Title: At1g78140 (Uncharacterized methyltransferase At1g78140, chloroplastic) in Arabidopsis thaliana

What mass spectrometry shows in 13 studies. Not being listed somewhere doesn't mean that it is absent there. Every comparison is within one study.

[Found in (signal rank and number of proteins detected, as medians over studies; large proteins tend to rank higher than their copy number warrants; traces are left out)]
- shoot [#1700 of 4400 (3 studies, 1200 to 3000)]
- seed [#2600 of 7800 (1 study)]
- whole plant [#2500 of 7500 (2 studies, 2500 to 2600)]
- seedling (Arabidopsis thaliana with Actinacidiphila cocklensis) [#1500 of 2400 (1 study)]
- seedling (Arabidopsis thaliana with Actinacidiphila bryophytorum) [#1600 of 2400 (1 study)]
- seedling [#2600 of 4700 (5 studies, 1500 to 3000)]
- root [#4400 of 7800 (2 studies, 3900 to 4800)]

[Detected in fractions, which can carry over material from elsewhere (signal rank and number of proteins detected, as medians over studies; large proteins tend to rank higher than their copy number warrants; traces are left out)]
- shoot, thylakoids [#470 of 2600 (1 study)]

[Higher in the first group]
- light-grown vs dark-grown [Arabidopsis thaliana cell suspension cultures]: 1.9x (n=4)

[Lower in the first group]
- 150 mM NaCl for 2 days vs untreated, in Col-0 [seedlings of Arabidopsis thaliana Col-0]: 2.5x (n=3)
- proUBQ10::sfGFP-MfnG (OMY-producing) vs wild type [shoots of 14-day-old Arabidopsis thaliana seedlings grown on MS Gelzan plates]: 1.6x (n=3)